**Arabidopsis thaliana Beta-galactosidase 5 (BGAL5)**

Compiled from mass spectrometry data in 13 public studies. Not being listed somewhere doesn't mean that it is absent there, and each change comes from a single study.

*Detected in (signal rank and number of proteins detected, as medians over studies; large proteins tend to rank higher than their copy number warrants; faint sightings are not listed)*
• leaf trichomes: no. 420 of 940 (1 study)
• seedling: no. 1900 of 5000 (3 studies, 1500 to 3600)
• root: no. 2900 of 6600 (5 studies, 2200 to 4400)
• whole plant: no. 4500 of 8500 (2 studies, 3500 to 5400)

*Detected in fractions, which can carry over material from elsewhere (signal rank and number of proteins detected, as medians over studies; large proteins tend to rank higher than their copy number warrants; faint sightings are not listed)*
• leaf, cell wall: no. 480 of 2300 (1 study)
• hypocotyl, cytosol: no. 820 of 2900 (1 study)

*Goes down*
• nitrogen starvation vs control with nitrogen [Arabidopsis thaliana Col-0 plants]: 9.3-fold (n=4)
• nitrogen starvation vs control with nitrogen, in atg7 knockout [Arabidopsis thaliana plants]: quantified only in atg7 control (n=4)
• nitrogen starvation vs control with nitrogen, in atg8 nine-gene mutant [Arabidopsis thaliana plants]: 5.7-fold (n=4)

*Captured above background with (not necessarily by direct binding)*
• TurboID-ROP6 pull-down vs TurboID-YFP alone, both mock-treated [streptavidin pull-downs from 7-day-old Arabidopsis thaliana seedlings expressing TurboID-Venus-ROP6 vs streptavidin pull-downs from 7-day-old Arabidopsis thaliana seedlings expressing TurboID-YFP]: quantified only in ROP6 mock (n=3)